# ran-3, Regulator of chromosome condensation in Caenorhabditis elegans

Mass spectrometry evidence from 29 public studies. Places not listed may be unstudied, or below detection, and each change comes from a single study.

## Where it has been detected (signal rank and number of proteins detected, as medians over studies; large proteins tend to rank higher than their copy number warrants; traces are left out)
gonad: rank 450 of 2500 (1 study)
whole animal: rank 620 of 4700 (4 studies, 380 to 690)
L4 larva: rank 690 of 3800 (2 studies, 660 to 720)
young adult: rank 820 of 4900 (3 studies, 340 to 1000)
whole organism: rank 770 of 4100 (6 studies, 600 to 1500)
whole body: rank 870 of 5100 (8 studies, middle half 740 to 1300)
dauer larva: rank 930 of 3100 (1 study)
gravid adult: rank 1100 of 3400 (1 study)
whole worm: rank 700 of 1400 (1 study)
adult worm: rank 880 of 2100 (1 study)
larva: rank 1200 of 3300 (1 study)
intestine: rank 1200 of 2100 (1 study)

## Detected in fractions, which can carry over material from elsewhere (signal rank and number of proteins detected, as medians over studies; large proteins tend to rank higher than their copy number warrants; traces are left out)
whole-animal lysate, soluble fraction: rank 580 of 4000 (1 study)
whole-animal lysate, insoluble fraction: rank 620 of 2700 (1 study)
L4 larva, mitochondria: rank 1000 of 5900 (1 study)
whole animal, insoluble fraction: rank 1200 of 3900 (1 study)

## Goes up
single whole adult Caenorhabditis elegans worms; adult day 10 vs adult day 1: 1.5-fold (n=10)
single whole adult Caenorhabditis elegans worms; adult day 10 vs adult day 5: 1.8-fold (n=10)
insoluble fraction of lysate from non-synchronized hsp-17 deletion Caenorhabditis elegans heated at 37 °C; added Hsp16.2 vs no added chaperone: 2.4-fold (n=4)
insoluble fraction of lysate from non-synchronized hsp-17 deletion Caenorhabditis elegans heated at 37 °C; added Sip1 vs no added chaperone: 1.6-fold (n=4)
whole day 5 adult Caenorhabditis elegans worms; rpn-6 RNAi vs empty vector RNAi: 2-fold (n=3)
1-day-old adult Caenorhabditis elegans wild-type worms; cisplatin (300 ug/ml, 6 h) vs untreated: 1.3-fold (n=4)

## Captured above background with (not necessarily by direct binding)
streptavidin pull-downs from Caenorhabditis elegans worms; UFD-3 TurboID pull-down vs no TurboID control: 3.1-fold (n=3)

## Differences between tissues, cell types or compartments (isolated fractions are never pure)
Caenorhabditis elegans; gonad vs intestine, single-worm tissue: 5.3-fold higher (n=6)
Caenorhabditis elegans; gonad vs intestine, tissue pooled from five worms: 3-fold higher (n=4)
Caenorhabditis elegans; gonad vs intestine: 17-fold higher (n=3)